Title: At1g29370 GBF-interacting protein 1 N-terminal domain-containing protein in Arabidopsis thaliana [AT1G29370]

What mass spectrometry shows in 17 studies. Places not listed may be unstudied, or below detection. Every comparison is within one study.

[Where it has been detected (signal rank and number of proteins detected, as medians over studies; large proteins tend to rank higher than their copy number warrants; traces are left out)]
* dry seed — #1100 of 2800 (1 study)
* leaf epidermis (Arabidopsis thaliana with Fusarium graminearum) — #1300 of 3600 (1 study)
* leaf — #1400 of 3000 (3 studies, 870 to 2200)
* seedling — #2100 of 6100 (4 studies, 1700 to 4200)
* embryo — #1200 of 1900 (1 study)
* whole plant — #2200 of 4900 (3 studies, 2000 to 2600)
* mature pollen — #2300 of 3700 (1 study)
* seed — #3200 of 4600 (2 studies, 970 to 5400)

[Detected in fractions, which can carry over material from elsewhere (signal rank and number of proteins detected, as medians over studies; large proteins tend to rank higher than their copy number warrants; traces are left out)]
* cell suspension culture, soluble fraction — #1200 of 6000 (1 study)

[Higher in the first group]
* seeds of Arabidopsis thaliana Col-0; 48 h vs 26 h after imbibition: 4.2× (n=3)

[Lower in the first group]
* Arabidopsis thaliana Col-0 plants; carbon starvation vs control with carbon: 3.3× (n=4)
* Arabidopsis thaliana plants; carbon starvation vs control with carbon, in atg5 knockout: 3.2× (n=4)
* Arabidopsis thaliana plants; carbon starvation vs control with carbon, in atg8 nine-gene mutant: 3.6× (n=4)